== Felis catus EIF3L (Eukaryotic translation initiation factor 3 subunit L) ==

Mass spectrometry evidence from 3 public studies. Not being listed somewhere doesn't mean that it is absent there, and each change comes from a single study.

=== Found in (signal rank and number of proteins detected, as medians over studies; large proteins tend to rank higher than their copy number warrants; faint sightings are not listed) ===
- blood serum	#980 of 1600 (1 study)
- renal cortex	#1300 of 2600 (1 study)
- renal medulla	#1300 of 2400 (1 study)
- oocytes	#2200 of 3200 (1 study)